## Daphnia magna EOG090X09EZ EOG090X09EZ

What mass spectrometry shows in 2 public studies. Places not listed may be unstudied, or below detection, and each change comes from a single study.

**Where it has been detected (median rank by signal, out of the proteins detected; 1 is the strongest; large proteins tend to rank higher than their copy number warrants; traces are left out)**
* gut	rank 700 of 5000 (1 study)
* whole organism	rank 1000 of 2300 (1 study)
* whole body	rank 1800 of 4400 (1 study)